## Saccharomyces cerevisiae UBX4 UBX domain-containing protein 4

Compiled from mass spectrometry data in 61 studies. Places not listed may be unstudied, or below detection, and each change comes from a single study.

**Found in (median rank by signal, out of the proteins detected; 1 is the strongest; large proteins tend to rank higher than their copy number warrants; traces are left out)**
* meiotic cells; no. 1100 of 2600 (1 study)
* cultured cells; no. 1500 of 3500 (57 studies, middle half 1200 to 1700)

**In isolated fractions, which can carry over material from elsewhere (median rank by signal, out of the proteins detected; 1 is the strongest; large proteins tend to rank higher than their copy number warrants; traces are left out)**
* cultured cells, chromatin; no. 1100 of 4000 (1 study)

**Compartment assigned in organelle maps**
* cytosol; yeast cells

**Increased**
* 42 °C for 30 min then recovery at 25 °C vs 25 °C [soluble fraction of Saccharomyces cerevisiae cultures]: 1.9-fold (n=3)
* nitrogen limitation (C/N 50) vs carbon limitation [Saccharomyces cerevisiae chemostat cultures at dilution rate 0.2 per hour]: 1.8-fold (n=2)
* nitrogen limitation (C/N 115) vs carbon limitation [Saccharomyces cerevisiae chemostat cultures at dilution rate 0.2 per hour]: 2.2-fold (n=2)
* NatB catalytic subunit (naa20) knockout vs wild type, both in synthetic complete medium at 30 °C [BY4741 yeast cells]: 4.1-fold (n=4)
* 8 mM DTT (2 h) vs untreated [whole-cell homogenate of Saccharomyces cerevisiae (strain SSY122) cells grown in SCD medium]: 1.7-fold (n=3)

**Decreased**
* 42 °C for 60 min vs 25 °C, wild type [Saccharomyces cerevisiae cells]: 2.4-fold (n=3)

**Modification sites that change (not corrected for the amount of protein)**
* S264 phosphorylation (P54730): nitrogen starvation vs exponential growth, wild type [Saccharomyces cerevisiae wild-type cells grown in synthetic dextrose complete medium]: 2-fold lower (n=6)
* S264 phosphorylation (P54730): starvation vs exponential growth [Saccharomyces cerevisiae BY4741 cells]: 22-fold higher (n=2)
* T379 phosphorylation (P54730): nitrogen starvation vs exponential growth, wild type [Saccharomyces cerevisiae wild-type cells grown in synthetic dextrose complete medium]: 1.9-fold lower (n=6)